Rattus norvegicus Dhx58 – RNA helicase

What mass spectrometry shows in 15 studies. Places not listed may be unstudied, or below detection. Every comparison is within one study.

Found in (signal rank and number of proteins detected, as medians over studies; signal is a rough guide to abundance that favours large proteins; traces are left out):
* spermatids | rank 1700 of 4200 (1 study)
* NR8383 cells | rank 2200 of 6000 (1 study)
* INS-1E cells | rank 3200 of 10000 (1 study)
* spermatocytes | rank 2200 of 4300 (1 study)
* liver | rank 2100 of 3500 (3 studies, 1900 to 2800)
* neurointermediate lobe of pituitary | rank 3100 of 7400 (2 studies, 2000 to 4200)
* PC12 cells | rank 2400 of 3600 (1 study)
* cardiomyocytes | rank 3500 of 5500 (1 study)
* cultured neuronal cells | rank 4000 of 6300 (1 study)
* lung | rank 5000 of 7600 (2 studies, 3400 to 6700)

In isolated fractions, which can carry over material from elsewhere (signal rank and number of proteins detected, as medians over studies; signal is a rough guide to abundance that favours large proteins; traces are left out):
* INS-1E cells, cytoplasm | rank 1900 of 6800 (1 study)

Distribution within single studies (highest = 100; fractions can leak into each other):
* fractions of INS-1E cells: cytoplasm 100, whole 50, membranes 39, nucleus 37

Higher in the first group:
* NHE6 knockout vs wild type — hippocampus of young (1.5-month-old) male rats — 1.5x (n=7)
* NHE6 knockout vs wild type — hippocampus of 8.5-month-old male rats — 1.6x (n=7)
* Tbx18 transduction vs GFP transduction — neonatal rat ventricular myocytes in culture — 3.9x (n=5)

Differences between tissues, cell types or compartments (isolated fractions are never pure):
* cytoplasm vs total lysate — Rattus norvegicus INS-1E cells — 1.5x higher (n=3)
* membrane fraction vs total lysate — Rattus norvegicus INS-1E cells — 1.5x lower (n=3)